# dfp Coenzyme A biosynthesis bifunctional protein CoaBC in Bordetella pertussis

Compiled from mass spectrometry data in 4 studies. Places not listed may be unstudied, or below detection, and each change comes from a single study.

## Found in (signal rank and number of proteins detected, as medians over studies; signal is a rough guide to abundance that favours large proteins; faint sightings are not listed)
- cultured cells; no. 760 of 1500 (3 studies, 480 to 780)

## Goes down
- iron-depleted vs iron-replete medium, wild type, in Bordetella pertussis Tohama I cultured in Steiner-Scholte medium: 3.1× (n=4)
- iron-depleted vs iron-replete medium, hfq mutant, in Bordetella pertussis Tohama I cultured in Steiner-Scholte medium: 3.2× (n=4)